# Ky-2 pretreatment and the metabolome of salt-stressed Arabidopsis thaliana seedlings after 10 h of NaCl

Ky-2 is a histone deacetylase inhibitor that improves the survival of Arabidopsis under high salinity, partly by raising expression of the Na+/H+ antiporter SOS1. Col-0 seedlings in liquid culture were pretreated with 1 µM Ky-2 for 24 h or left untreated, then exposed to 100 mM NaCl for 10 h. Whole seedlings were profiled by gas chromatography-mass spectrometry.

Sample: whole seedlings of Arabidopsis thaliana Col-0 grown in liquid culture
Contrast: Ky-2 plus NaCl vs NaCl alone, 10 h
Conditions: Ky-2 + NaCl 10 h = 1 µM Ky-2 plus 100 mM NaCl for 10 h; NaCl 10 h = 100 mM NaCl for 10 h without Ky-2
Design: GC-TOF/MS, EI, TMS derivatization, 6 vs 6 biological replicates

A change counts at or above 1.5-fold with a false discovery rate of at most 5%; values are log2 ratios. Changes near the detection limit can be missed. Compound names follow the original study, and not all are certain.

Of 91 compounds compared, 5 were higher and 9 lower in “Ky-2 + NaCl 10 h” than in “NaCl 10 h”.

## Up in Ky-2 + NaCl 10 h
Quinic acid: +1.8, 6/6 agree; Phenylalanine: +0.9, 6/6 agree; Threonine: +0.8, 6/6 agree; Valine: +0.7, 6/6 agree; Putrescine: +0.7, 6/6 agree.

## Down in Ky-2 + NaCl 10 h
Aconitic acid: -3.3, 6/6 agree; Isocitric acid: -2.1, 6/6 agree; Citric acid: -1.9, 6/6 agree; Shikimic acid: -1.7, 6/6 agree; Malic acid: -1.4, 6/6 agree; 2-Oxoglutaric acid: -1.2, 6/6 agree; Raffinose: -1.0, 6/6 agree; Fumaric acid: -0.7, 6/6 agree; 2,4-Dihydroxybutanoic acid: -0.7, 6/6 agree.

With Ky-2, the tricarboxylic acid cycle intermediates aconitic, isocitric, citric, malic, 2-oxoglutaric and fumaric acids are all lower. Shikimic acid falls while quinic acid, a product of the same branch, rises 3.5-fold and phenylalanine rises too, which suggests that flux through the shikimate pathway has shifted. Aconitic acid is a low-signal metabolite, so its fold change is the least certain.